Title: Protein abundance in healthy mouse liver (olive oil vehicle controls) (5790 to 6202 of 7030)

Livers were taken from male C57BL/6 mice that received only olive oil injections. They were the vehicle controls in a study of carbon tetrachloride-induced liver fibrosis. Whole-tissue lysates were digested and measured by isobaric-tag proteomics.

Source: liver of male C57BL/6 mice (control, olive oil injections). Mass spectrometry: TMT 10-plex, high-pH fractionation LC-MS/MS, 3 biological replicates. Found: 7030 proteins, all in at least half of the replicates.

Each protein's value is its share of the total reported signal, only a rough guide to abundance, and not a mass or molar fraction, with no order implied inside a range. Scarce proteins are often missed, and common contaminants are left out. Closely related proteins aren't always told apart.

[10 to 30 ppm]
• Aar2 (Protein AAR2 homolog) [Q9D2V5]
• Abca9 (ATP-binding cassette sub-family A member 9) [Q8K449]
• Abr (Active breakpoint cluster region-related protein) [Q5SSL4]
• Abraxas1 (BRCA1-A complex subunit Abraxas 1) [Q8BPZ8]
• Acbd6 (Acyl-CoA-binding domain-containing protein 6) [Q9D061]
• Adcy9 (Adenylate cyclase type 9) [P51830]
• Adgra2 (Adhesion G protein-coupled receptor A2) [Q91ZV8]
• Akr1b7 (Aldo-keto reductase family 1 member B7) [P21300]
• Alg13 (UDP-N-acetylglucosamine transferase subunit ALG13) [Q9D8C3]
• Alox5ap (Arachidonate 5-lipoxygenase-activating protein) [P30355]
• Alpl (Alkaline phosphatase, tissue-nonspecific isozyme) [P09242]
• Ankib1 (Ankyrin repeat and IBR domain-containing protein 1) [Q6ZPS6]
• Ankrd44 (Serine/threonine-protein phosphatase 6 regulatory ankyrin repeat subunit B) [B2RXR6]
• Ankrd46 (Ankyrin repeat domain-containing protein 46) [Q8BTZ5]
• Ankrd52 (Serine/threonine-protein phosphatase 6 regulatory ankyrin repeat subunit C) [Q8BTI7]
• Anks4b (Ankyrin repeat and SAM domain-containing protein 4B) [Q8K3X6]
• Ap1s2 (AP-1 complex subunit sigma-2) [Q9DB50]
• Ap5b1 (AP-5 complex subunit beta-1) [Q3TAP4]
• Apc (Adenomatous polyposis coli protein) [Q61315]
• Apod (Apolipoprotein D) [P51910]
• Arb2a (Cotranscriptional regulator ARB2A) [Q3TNH5]
• Arhgap10 (Rho GTPase-activating protein 10) [Q6Y5D8]
• Arhgap24 (Rho GTPase-activating protein 24) [Q8C4V1]
• Arhgef40 (Rho guanine nucleotide exchange factor 40) [Q3UPH7]
• Arhgef6 (Rho guanine nucleotide exchange factor 6) [Q8K4I3]
• Arid4b (AT-rich interactive domain-containing protein 4B) [A2CG63]
• Asah2 (Neutral ceramidase) [Q9JHE3]
• Asb13 (Ankyrin repeat and SOCS box protein 13) [Q8VBX0]
• Atg13 (Autophagy-related protein 13) [Q91YI1]
• Atl1 (Atlastin-1) [Q8BH66]
• Atp8a1 (Phospholipid-transporting ATPase IA) [P70704]
• Atr (Serine/threonine-protein kinase ATR) [Q9JKK8]
• Atrn (Attractin) [Q9WU60]
• Avl9 (Late secretory pathway protein AVL9 homolog) [Q80U56]
• B1ARW8 (Uncharacterized protein C1orf122 homolog)
• B4galt5 (Beta-1,4-galactosyltransferase 5) [Q9JMK0]
• Bcl10 (B-cell lymphoma/leukemia 10) [Q9Z0H7]
• Bcl7a (B-cell CLL/lymphoma 7 protein family member A) [Q9CXE2]
• Bcl7c (B-cell CLL/lymphoma 7 protein family member C) [O08664]
• Birc2 (Baculoviral IAP repeat-containing protein 2) [Q62210]
• Bloc1s2 (Biogenesis of lysosome-related organelles complex 1 subunit 2) [Q9CWG9]
• Bltp1 (Bridge-like lipid transfer protein family member 1) [A2AAE1]
• Blzf1 (Golgin-45) [Q8R2X8]
• Bmal1 (Basic helix-loop-helix ARNT-like protein 1) [Q9WTL8]
• Braf (Serine/threonine-protein kinase B-raf) [P28028]
• Bscl2 (Seipin) [Q9Z2E9]
• C1qa (Complement C1q subcomponent subunit A) [P98086]
• Cactin (Splicing factor Cactin) [Q9CS00]
• Calcoco1 (Calcium-binding and coiled-coil domain-containing protein 1) [Q8CGU1]
• Capn6 (Calpain-6) [O35646]
• Casq2 (Calsequestrin-2) [O09161]
• Ccdc117 (Coiled-coil domain-containing protein 117) [Q6PB51]
• Ccdc88a (Girdin) [Q5SNZ0]
• Ccser2 (Serine-rich coiled-coil domain-containing protein 2) [Q3UHI0]
• Cd200r1 (Cell surface glycoprotein CD200 receptor 1) [Q9ES57]
• Cdc42ep1 (Cdc42 effector protein 1) [Q91W92]
• Cdk16 (Cyclin-dependent kinase 16) [Q04735]
• Cebpzos (Protein CEBPZOS) [Q8BTE5]
• Cenpe (Centromere-associated protein E) [Q6RT24]
• Cep43 (Centrosomal protein 43) [Q66JX5]
• Cep63 (Centrosomal protein of 63 kDa) [Q3UPP8]
• Cfap418 (Cilia- and flagella-associated protein 418) [Q3UJP5]
• Cfap61 (Cilia- and flagella-associated protein 61) [Q8CEL2]
• Chd7 (Chromodomain-helicase-DNA-binding protein 7) [A2AJK6]
• Ciao2a (Cytosolic iron-sulfur assembly component 2A) [Q9DCL2]
• Clcn4 (H(+)/Cl(-) exchange transporter 4) [Q61418]
• Clec12a (C-type lectin domain family 12 member A) [Q504P2]
• Cnnm3 (Metal transporter CNNM3) [Q32NY4]
• COA4 (Cytochrome c oxidase assembly factor 4 homolog, mitochondrial) [Q8BT51]
• Col4a1 (Collagen alpha-1(IV) chain) [P02463]
• Commd7 (COMM domain-containing protein 7) [Q8BG94]
• Cptp (Ceramide-1-phosphate transfer protein) [Q8BS40]
• Cry2 (Cryptochrome-2) [Q9R194]
• Ctu1 (Cytoplasmic tRNA 2-thiolation protein 1) [Q99J10]
• Cyld (Ubiquitin carboxyl-terminal hydrolase CYLD) [Q80TQ2]
• Cyp2b19 (Cytochrome P450 2B19) [O55071]
• Daxx (Death domain-associated protein 6) [O35613]
• Dcaf10 (DDB1- and CUL4-associated factor 10) [A2AKB9]
• Dcaf6 (DDB1- and CUL4-associated factor 6) [Q9DC22]
• Dcun1d3 (DCN1-like protein 3) [Q8K0V2]
• Dennd2b (DENN domain-containing protein 2B) [Q924W7]
• Dennd2d (DENN domain-containing protein 2D) [Q91VV4]
• Dnajc21 (DnaJ homolog subfamily C member 21) [E9Q8D0]
• Dnajc30 (DnaJ homolog subfamily C member 30, mitochondrial) [P59041]
• Dnmt3a (DNA (cytosine-5)-methyltransferase 3A) [O88508]
• Dnph1 (5-hydroxymethyl-dUMP N-hydrolase) [Q80VJ3]
• Dock6 (Dedicator of cytokinesis protein 6) [Q8VDR9]
• Dohh (Deoxyhypusine hydroxylase) [Q99LN9]
• Ece2 (Endothelin-converting enzyme 2) [Q80Z60]
• Egln1 (Egl nine homolog 1) [Q91YE3]
• Ehmt2 (Histone-lysine N-methyltransferase EHMT2) [Q9Z148]
• Eif1ad (Probable RNA-binding protein EIF1AD) [Q3THJ3]
• Ell (RNA polymerase II elongation factor ELL) [O08856]
• Ep400 (E1A-binding protein p400) [Q8CHI8]
• Epdr1 (Mammalian ependymin-related protein 1) [Q99M71]
• Erc2 (ERC protein 2) [Q6PH08]
• Ercc3 (General transcription and DNA repair factor IIH helicase/translocase subunit XPB) [P49135]
• Erg (Transcriptional regulator ERG) [P81270]
• Esrra (Steroid hormone receptor ERR1) [O08580]
• Eya3 (Protein phosphatase EYA3) [P97480]
• Fam185a (Protein FAM185A) [Q7TPD2]
• Fam20a (Pseudokinase FAM20A) [Q8CID3]
• Fam210b (Protein FAM210B, mitochondrial) [Q9D8B6]
• Fam76a (Protein FAM76A) [Q922G2]
• Fastkd5 (FAST kinase domain-containing protein 5, mitochondrial) [Q7TMV3]
• Fat4 (Protocadherin Fat 4) [Q2PZL6]
• Fcgr4 (Low affinity immunoglobulin gamma Fc region receptor III-A) [A0A0B4J1G0]
• Fgf2 (Fibroblast growth factor 2) [P15655]
• Fgfr4 (Fibroblast growth factor receptor 4) [Q03142]
• Fhl3 (Four and a half LIM domains protein 3) [Q9R059]
• Fkbp7 (Peptidyl-prolyl cis-trans isomerase FKBP7) [O54998]
• Foxn3 (Forkhead box protein N3) [Q499D0]
• Fut11 (GDP-fucose protein O-fucosyltransferase 4) [Q8BHC9]
• Gga2 (ADP-ribosylation factor-binding protein GGA2) [Q6P5E6]
• Gigyf1 (GRB10-interacting GYF protein 1) [Q99MR1]
• Gipc1 (PDZ domain-containing protein GIPC1) [Q9Z0G0]
• Glb1l (Beta-galactosidase-1-like protein) [Q8VC60]
• Glipr2 (Golgi-associated plant pathogenesis-related protein 1) [Q9CYL5]
• Glt8d1 (Glycosyltransferase 8 domain-containing protein 1) [Q6NSU3]
• Gmfg (Glia maturation factor gamma) [Q9ERL7]
• Gng2 (Guanine nucleotide-binding protein G(I)/G(S)/G(O) subunit gamma-2) [P63213]
• Golm1 (Golgi membrane protein 1) [Q91XA2]
• Gpr107 (Protein GPR107) [Q8BUV8]
• Gpsm3 (G-protein-signaling modulator 3) [Q3U1Z5]
• Grtp1 (Growth hormone-regulated TBC protein 1) [Q9D3N8]
• Gulp1 (PTB domain-containing engulfment adapter protein 1) [Q8K2A1]
• Haus7 (HAUS augmin-like complex subunit 7) [Q8BKT8]
• Hdgfl3 (Hepatoma-derived growth factor-related protein 3) [Q9JMG7]
• Helz (Probable helicase with zinc finger domain) [Q6DFV5]
• Hjurp (Holliday junction recognition protein) [Q6PG16]
• Hyal2 (Hyaluronidase-2) [O35632]
• Iap (IgE-binding protein) [P03975]
• Ift25 (Intraflagellar transport protein 25 homolog) [Q9D6H2]
• Igfbp1 (Insulin-like growth factor-binding protein 1) [P47876]
• Igfbp4 (Insulin-like growth factor-binding protein 4) [P47879]
• Immp2l (Mitochondrial inner membrane protease subunit 2) [Q8BPT6]
• Impdh1 (Inosine-5'-monophosphate dehydrogenase 1) [P50096]
• Insig1 (Insulin-induced gene 1 protein) [Q8BGI3]
• Insig2 (Insulin-induced gene 2 protein) [Q91WG1]
• Ints11 (Integrator complex subunit 11) [Q9CWS4]
• Ip6k1 (Inositol hexakisphosphate kinase 1) [Q6PD10]
• Ipo13 (Importin-13) [Q8K0C1]
• Itga6 (Integrin alpha-6) [Q61739]
• Itih5 (Inter-alpha-trypsin inhibitor heavy chain H5) [Q8BJD1]
• Itpkc (Inositol-trisphosphate 3-kinase C) [Q7TS72]
• Jak2 (Tyrosine-protein kinase JAK2) [Q62120]
• Jmy (Junction-mediating and -regulatory protein) [Q9QXM1]
• Kcmf1 (E3 ubiquitin-protein ligase KCMF1) [Q80UY2]
• Kdm2a (Lysine-specific demethylase 2A) [P59997]
• Keap1 (Kelch-like ECH-associated protein 1) [Q9Z2X8]
• Kin (DNA/RNA-binding protein KIN17) [Q8K339]
• Klb (Beta-klotho) [Q99N32]
• Klc2 (Kinesin light chain 2) [O88448]
• Knop1 (Lysine-rich nucleolar protein 1) [Q9Z2Q2]
• Krit1 (Krev interaction trapped protein 1) [Q6S5J6]
• Lage3 (EKC/KEOPS complex subunit Lage3) [Q9CR70]
• Lamtor1 (Ragulator complex protein LAMTOR1) [Q9CQ22]
• Lrch1 (Leucine-rich repeat and calponin homology domain-containing protein 1) [P62046]
• Ltbp4 (Latent-transforming growth factor beta-binding protein 4) [Q8K4G1]
• Ly6d (Lymphocyte antigen 6D) [P35459]
• Lzts3 (Leucine zipper putative tumor suppressor 3) [A2AHG0]
• Maco1 (Macoilin) [Q7TQE6]
• Map1lc3b (Microtubule-associated protein 1 light chain 3 beta) [Q9CQV6]
• Map4k2 (Mitogen-activated protein kinase kinase kinase kinase 2) [Q61161]
• Mau2 (MAU2 chromatid cohesion factor homolog) [Q9D2X5]
• Mblac1 (Metallo-beta-lactamase domain-containing protein 1) [Q8BWY4]
• Mcoln1 (Mucolipin-1) [Q99J21]
• Mea1 (Male-enhanced antigen 1) [Q64327]
• Med14 (Mediator of RNA polymerase II transcription subunit 14) [A2ABV5]
• Med23 (Mediator of RNA polymerase II transcription subunit 23) [Q80YQ2]
• Mertk (Tyrosine-protein kinase Mer) [Q60805]
• Mettl5 (rRNA N(6)-adenosine-methyltransferase METTL5) [Q8K1A0]
• Mfsd8 (Major facilitator superfamily domain-containing protein 8) [Q8BH31]
• Mgmt (Methylated-DNA--protein-cysteine methyltransferase) [P26187]
• Minpp1 (Multiple inositol polyphosphate phosphatase 1) [Q9Z2L6]
• Mlip (Muscular LMNA-interacting protein) [Q5FW52]
• Mmrn2 (Multimerin-2) [A6H6E2]
• Mrpl51 (Large ribosomal subunit protein mL51) [Q9CPY1]
• Msrb3 (Methionine-R-sulfoxide reductase B3, mitochondrial) [Q8BU85]
• Mt2 (Metallothionein-2) [P02798]
• Mthfsd (Methenyltetrahydrofolate synthase domain-containing protein) [Q3URQ7]
• Mxra7 (Matrix-remodeling-associated protein 7) [Q9CZH7]
• Mxra8 (Matrix remodeling-associated protein 8) [Q9DBV4]
• Myadm (Myeloid-associated differentiation marker) [O35682]
• Myo19 (Unconventional myosin-XIX) [Q5SV80]
• Naa20 (N-alpha-acetyltransferase 20) [P61600]
• Napsa (Napsin-A) [O09043]
• Narf (Nuclear prelamin A recognition factor) [Q9CYQ7]
• Ncam1 (Neural cell adhesion molecule 1) [P13595]
• Ncoa2 (Nuclear receptor coactivator 2) [Q61026]
• Ncoa5 (Nuclear receptor coactivator 5) [Q91W39]
• Nde1 (Nuclear distribution protein nudE homolog 1) [Q9CZA6]
• Nectin3 (Nectin-3) [Q9JLB9]
• Nf2 (Merlin) [P46662]
• Nfkbib (NF-kappa-B inhibitor beta) [Q60778]
• Nfyb (Nuclear transcription factor Y subunit beta) [P63139]
• Ngdn (Neuroguidin) [Q9DB96]
• Nkap (NF-kappa-B-activating protein) [Q9D0F4]
• Nle1 (Notchless protein homolog 1) [Q8VEJ4]
• Nol7 (U3 small nucleolar RNA-associated protein NOL7) [Q9D7Z3]
• Nol9 (Polynucleotide 5'-hydroxyl-kinase NOL9) [Q3TZX8]
• Nos3 (Nitric oxide synthase 3) [P70313]
• Nphp3 (Nephrocystin-3) [Q7TNH6]
• Ntm (Neurotrimin) [Q99PJ0]
• Ogfod3 (2-oxoglutarate and iron-dependent oxygenase domain-containing protein 3) [Q9D136]
• Orai1 (Calcium release-activated calcium channel protein 1) [Q8BWG9]
• Ormdl1 (ORM1-like protein 1) [Q921I0]
• Osgepl1 (tRNA N6-adenosine threonylcarbamoyltransferase, mitochondrial) [Q6PEB4]
• Ostc (Oligosaccharyltransferase complex subunit OSTC) [Q78XF5]
• P01806 (Ig heavy chain V region 441)
• Pacs2 (Phosphofurin acidic cluster sorting protein 2) [Q3V3Q7]
• Pde7b (3',5'-cyclic-AMP phosphodiesterase 7B) [Q9QXQ1]
• Pde8a (High affinity cAMP-specific and IBMX-insensitive 3',5'-cyclic phosphodiesterase 8A) [O88502]
• Pde8b (High affinity cAMP-specific and IBMX-insensitive 3',5'-cyclic phosphodiesterase 8B) [E9Q4S1]
• Pex12 (Peroxisome assembly protein 12) [Q8VC48]
• Pgpep1 (Pyroglutamyl-peptidase 1) [Q9ESW8]
• Phospho2 (Pyridoxal phosphate phosphatase PHOSPHO2) [Q9D9M5]
• Pias1 (E3 SUMO-protein ligase PIAS1) [O88907]
• Pitpnm2 (Membrane-associated phosphatidylinositol transfer protein 2) [Q6ZPQ6]
• Pla2g4a (Cytosolic phospholipase A2) [P47713]
• Plcd1 (1-phosphatidylinositol 4,5-bisphosphate phosphodiesterase delta-1) [Q8R3B1]
• Plce1 (1-phosphatidylinositol 4,5-bisphosphate phosphodiesterase epsilon-1) [Q8K4S1]
• Plekhf1 (Pleckstrin homology domain-containing family F member 1) [Q3TB82]
• Plekhg3 (Pleckstrin homology domain-containing family G member 3) [Q4VAC9]
• Pold2 (DNA polymerase delta subunit 2) [O35654]
• Polr1f (DNA-directed RNA polymerase I subunit RPA43) [Q78WZ7]
• Polr3b (DNA-directed RNA polymerase III subunit RPC2) [P59470]
• Pomt2 (Protein O-mannosyl-transferase 2) [Q8BGQ4]
• Ppp1cc (Serine/threonine-protein phosphatase PP1-gamma catalytic subunit) [P63087]
• Ppp1r9b (Neurabin-2) [Q6R891]
• Ppt2 (Lysosomal thioesterase PPT2) [O35448]
• Prkce (Protein kinase C epsilon type) [P16054]
• Prmt7 (Protein arginine N-methyltransferase 7) [Q922X9]
• Proser2 (Proline and serine-rich protein 2) [Q8C5R2]
• Prpf40b (Pre-mRNA-processing factor 40 homolog B) [Q80W14]
• Psen2 (Presenilin-2) [Q61144]
• Psmf1 (Proteasome inhibitor PI31 subunit) [Q8BHL8]
• Psmg4 (Proteasome assembly chaperone 4) [P0C7N9]
• Ptdss2 (Phosphatidylserine synthase 2) [Q9Z1X2]
• Pum2 (Pumilio homolog 2) [Q80U58]
• Q6PIU9 (Uncharacterized protein FLJ45252 homolog)
• Q8C3W1 (Uncharacterized protein C1orf198 homolog)
• Qpctl (Glutaminyl-peptide cyclotransferase-like protein) [Q8BH73]
• Qrich1 (Transcriptional regulator QRICH1) [Q3UA37]
• R3hcc1l (Coiled-coil domain-containing protein R3HCC1L) [Q8BJM3]
• Rab27a (Ras-related protein Rab-27A) [Q9ERI2]
• Rab33b (Ras-related protein Rab-33B) [O35963]
• Rab3a (Ras-related protein Rab-3A) [P63011]
• Rab3il1 (Guanine nucleotide exchange factor for Rab-3A) [Q8VDV3]
• Rabl6 (Rab-like protein 6) [Q5U3K5]
• Rad9a (Cell cycle checkpoint control protein RAD9A) [Q9Z0F6]
• Rap2b (Ras-related protein Rap-2b) [P61226]
• Rasa4 (Ras GTPase-activating protein 4) [Q6PFQ7]
• Rbm12b1 (RNA-binding protein 12B-A) [Q80YR9]
• Repin1 (DNA-binding protein REPIN1) [Q5U4E2]
• Retreg3 (Reticulophagy regulator 3) [Q9CQV4]
• Rgp1 (RAB6A-GEF complex partner protein 2) [Q8BHT7]
• Ring1 (E3 ubiquitin-protein ligase RING1) [O35730]
• Rnase4 (Ribonuclease 4) [Q9JJH1]
• Rnf10 (E3 ubiquitin-protein ligase RNF10) [Q3UIW5]
• Rnf121 (E3 ubiquitin ligase Rnf121) [Q8R1Z9]
• Rnf125 (E3 ubiquitin-protein ligase RNF125) [Q9D9R0]
• Rnf135 (E3 ubiquitin-protein ligase RNF135) [Q9CWS1]
• Rnf141 (RING finger protein 141) [Q99MB7]
• Rnf7 (RING-box protein 2) [Q9WTZ1]
• Robo4 (Roundabout homolog 4) [Q8C310]
• Rpp21 (Ribonuclease P protein subunit p21) [Q8R040]
• Rpp30 (Ribonuclease P protein subunit p30) [O88796]
• Rps6kb2 (Ribosomal protein S6 kinase beta-2) [Q9Z1M4]
• Rtn3 (Reticulon-3) [Q9ES97]
• Ryr1 (Ryanodine receptor 1) [E9PZQ0]
• Sap30bp (SAP30-binding protein) [Q02614]
• Scaf1 (Splicing factor, arginine/serine-rich 19) [Q5U4C3]
• Sde2 (Splicing regulator SDE2) [Q8K1J5]
• Sema4a (Semaphorin-4A) [Q62178]
• Septin8 (Septin-8) [Q8CHH9]
• Serac1 (Protein SERAC1) [Q3U213]
• Sgsm3 (Small G protein signaling modulator 3) [Q8VCZ6]
• Sh2d4a (SH2 domain-containing protein 4A) [Q9D7V1]
• Sh3bp4 (SH3 domain-binding protein 4) [Q921I6]
• Sharpin (Sharpin) [Q91WA6]
• Sipa1 (Signal-induced proliferation-associated protein 1) [P46062]
• Slc12a9 (Solute carrier family 12 member 9) [Q99MR3]
• Slc15a4 (Solute carrier family 15 member 4) [Q91W98]
• Slc22a27 (Solute carrier family 22 member 27) [Q76M72]
• Slc43a3 (Equilibrative nucleobase transporter 1) [A2AVZ9]
• Slc49a4 (Solute carrier family 49 member 4) [Q8BFQ6]
• Slc4a7 (Sodium bicarbonate cotransporter 3) [Q8BTY2]
• Slc8a1 (Sodium/calcium exchanger 1) [P70414]
• Slx9 (Ribosome biogenesis protein SLX9 homolog) [P58468]
• Smarcal1 (SWI/SNF-related matrix-associated actin-dependent regulator of chromatin subfamily A-like protein 1) [Q8BJL0]
• Smg8 (Nonsense-mediated mRNA decay factor SMG8) [Q8VE18]
• Snip1 (Smad nuclear-interacting protein 1) [Q8BIZ6]
• Snx33 (Sorting nexin-33) [Q4VAA7]
• Soat1 (Sterol O-acyltransferase 1) [Q61263]
• Sowahb (Ankyrin repeat domain-containing protein SOWAHB) [Q8BZW2]
• Spta1 (Spectrin alpha chain, erythrocytic 1) [P08032]
• Stat5a (Signal transducer and activator of transcription 5A) [P42230]
• Stk39 (STE20/SPS1-related proline-alanine-rich protein kinase) [Q9Z1W9]
• Stxbp6 (Syntaxin-binding protein 6) [Q8R3T5]
• Sumf1 (Formylglycine-generating enzyme) [Q8R0F3]
• Sun1 (SUN domain-containing protein 1) [Q9D666]
• Supt7l (STAGA complex 65 subunit gamma) [Q9CZV5]
• Synpo (Synaptopodin) [Q8CC35]
• Taf7 (Transcription initiation factor TFIID subunit 7) [Q9R1C0]
• Tango6 (Transport and Golgi organization protein 6 homolog) [Q8C3S2]
• Tbc1d12 (TBC1 domain family member 12) [Q6A039]
• Tbc1d20 (TBC1 domain family member 20) [Q9D9I4]
• Tbc1d4 (TBC1 domain family member 4) [Q8BYJ6]
• Tcp11l2 (T-complex protein 11-like protein 2) [Q8K1H7]
• Tdrp (Testis development-related protein) [Q8C5P7]
• Tead3 (Transcriptional enhancer factor TEF-5) [P70210]
• Tfcp2 (Alpha-globin transcription factor CP2) [Q9ERA0]
• Tfe3 (Transcription factor E3) [Q64092]
• Thnsl1 (Threonine synthase-like 1) [Q8BH55]
• Timm10b (Mitochondrial import inner membrane translocase subunit Tim10 B) [Q9WV96]
• Tlk1 (Serine/threonine-protein kinase tousled-like 1) [Q8C0V0]
• Tm4sf4 (Transmembrane 4 L6 family member 4) [Q91XD3]
• Tmem141 (Transmembrane protein 141) [A2AJB2]
• Tmem167b (Protein kish-B) [Q80X45]
• Tmem230 (Transmembrane protein 230) [Q8CIB6]
• Tmem263 (Transmembrane protein 263) [Q9DAM7]
• Tmub2 (Transmembrane and ubiquitin-like domain-containing protein 2) [Q3V209]
• Tp53bp1 (TP53-binding protein 1) [P70399]
• Trim3 (Tripartite motif-containing protein 3) [Q9R1R2]
• Trim34a (E3 ubiquitin-protein ligase TRIM34A) [Q99PP6]
• Trio (Triple functional domain protein) [Q0KL02]
• Trit1 (tRNA dimethylallyltransferase) [Q80UN9]
• Trmt61a (tRNA (adenine(58)-N(1))-methyltransferase catalytic subunit TRMT61A) [Q80XC2]
• Tsc2 (Tuberin) [Q61037]
• Tssc4 (U5 small nuclear ribonucleoprotein TSSC4) [Q9JHE7]
• Ttc17 (Tetratricopeptide repeat protein 17) [E9PVB5]
• Ttf2 (Transcription termination factor 2) [Q5NC05]
• Tubgcp4 (Gamma-tubulin complex component 4) [Q9D4F8]
• Uck2 (Uridine-cytidine kinase 2) [Q99PM9]
• Uimc1 (BRCA1-A complex subunit RAP80) [Q5U5Q9]
• Uqcc3 (Ubiquinol-cytochrome-c reductase complex assembly factor 3) [Q8K2T4]
• Vamp3 (Vesicle-associated membrane protein 3) [P63024]
• Vipr1 (Vasoactive intestinal polypeptide receptor 1) [P97751]
• Wdr24 (GATOR2 complex protein WDR24) [Q8CFJ9]
• Wdr73 (Integrator complex assembly factor WDR73) [Q9CWR1]
• Wtap (Pre-mRNA-splicing regulator WTAP) [Q9ER69]
• Yrdc (Threonylcarbamoyl-AMP synthase) [Q3U5F4]
• Zbtb7a (Zinc finger and BTB domain-containing protein 7A) [O88939]
• Zeb2 (Zinc finger E-box-binding homeobox 2) [Q9R0G7]
• Zer1 (Protein zer-1 homolog) [Q80ZJ6]
• Zfp62/Zscan21 (Zinc finger protein 62) [Q8C827]
• Zfpm1 (Zinc finger protein ZFPM1) [O35615]
• Zkscan1 (Zinc finger protein with KRAB and SCAN domains 1) [Q8BGS3]
• Znf148 (Zinc finger protein 148) [Q61624]
• Znf22 (Zinc finger protein 22) [Q9ERU3]
• Znf281 (Zinc finger protein 281) [Q99LI5]
• Znf512 (Zinc finger protein 512) [Q69Z99]
• Znf652 (Zinc finger protein 652) [Q5DU09]
• Znf771 (Zinc finger protein 771) [Q8BJ90]
• Znf830 (Zinc finger protein 830) [Q8R1N0]
• Znrf2 (E3 ubiquitin-protein ligase ZNRF2) [Q71FD5]

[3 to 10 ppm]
• Abhd17a (Alpha/beta hydrolase domain-containing protein 17A) [Q99JW1]
• Aldh1l2 (Mitochondrial 10-formyltetrahydrofolate dehydrogenase) [Q8K009]
• Ap3s2 (AP-3 complex subunit sigma-2) [Q8BSZ2]
• Atg101 (Autophagy-related protein 101) [Q9D8Z6]
• Bco1 (Beta,beta-carotene 15,15'-dioxygenase) [Q9JJS6]
• Btk (Tyrosine-protein kinase BTK) [P35991]
• C1qb (Complement C1q subcomponent subunit B) [P14106]
• Cryab (Alpha-crystallin B chain) [P23927]
• Cuedc2 (CUE domain-containing protein 2) [Q9CXX9]
• Dennd1b (DENN domain-containing protein 1B) [Q3U1T9]
• Dgcr8 (Microprocessor complex subunit DGCR8) [Q9EQM6]
• Dnajc6 (Auxilin) [Q80TZ3]
• Dop1a (Protein DOP1A) [Q8BL99]
• Dpy30 (Protein dpy-30 homolog) [Q99LT0]
• Efemp2 (EGF-containing fibulin-like extracellular matrix protein 2) [Q9WVJ9]
• Eif4enif1 (Eukaryotic translation initiation factor 4E transporter) [Q9EST3]
• Elovl2 (Very long chain fatty acid elongase 2) [Q9JLJ4]
• Ep300 (Histone acetyltransferase p300) [B2RWS6]
• Glmp (Glycosylated lysosomal membrane protein) [Q9JHJ3]
• Gpn1 (GPN-loop GTPase 1) [Q8VCE2]
• Gprc5c (G-protein coupled receptor family C group 5 member C) [Q8K3J9]
• Gtpbp2 (GTP-binding protein 2) [Q3UJK4]
• Hebp2 (Heme-binding protein 2) [Q9WU63]
• Herc2 (E3 ubiquitin-protein ligase HERC2) [Q4U2R1]
• Hycc1 (Hyccin) [Q6P9N1]
• Ifnar2 (Interferon alpha/beta receptor 2) [O35664]
• Ints10 (Integrator complex subunit 10) [Q8K2A7]
• Irf2bp1 (Interferon regulatory factor 2-binding protein 1) [Q8R3Y8]
• Kifap3 (Kinesin-associated protein 3) [P70188]
• Map2k7 (Dual specificity mitogen-activated protein kinase kinase 7) [Q8CE90]
• Mmp12 (Macrophage metalloelastase) [P34960]
• Myot (Myotilin) [Q9JIF9]
• Nfkbia (NF-kappa-B inhibitor alpha) [Q9Z1E3]
• Nsmaf (Protein FAN) [O35242]
• Ovca2 (Esterase OVCA2) [Q9D7E3]
• P3h3 (Prolyl 3-hydroxylase 3) [Q8CG70]
• Pdlim3 (PDZ and LIM domain protein 3) [O70209]
• Pja1 (E3 ubiquitin-protein ligase Praja-1) [O55176]
• Pogz (Pogo transposable element with ZNF domain) [Q8BZH4]
• Pou2f1 (POU domain, class 2, transcription factor 1) [P25425]
• Ptprb (Receptor-type tyrosine-protein phosphatase beta) [B2RU80]
• Rfx5 (DNA-binding protein Rfx5) [Q9JL61]
• Ripk3 (Receptor-interacting serine/threonine-protein kinase 3) [Q9QZL0]
• Rpl39 (Large ribosomal subunit protein eL39) [P62892]
• Slc39a11 (Zinc transporter ZIP11) [Q8BWY7]
• Srd5a3 (Polyprenal reductase) [Q9WUP4]
• Stx2 (Syntaxin-2) [Q00262]
• Tcf7l2 (Transcription factor 7-like 2) [Q924A0]
• Telo2 (Telomere length regulation protein TEL2 homolog) [Q9DC40]
• Tk1 (Thymidine kinase, cytosolic) [P04184]
• Tmem160 (Transmembrane protein 160) [Q9D938]
• Tmem47 (Transmembrane protein 47) [Q9JJG6]
• Uqcc6 (Ubiquinol-cytochrome c reductase complex assembly factor 6) [Q8BTC1]
• Wdr53 (WD repeat-containing protein 53) [Q9DB94]
• Yipf4 (Protein YIPF4) [Q8C407]
• Zmynd11 (Zinc finger MYND domain-containing protein 11) [Q8R5C8]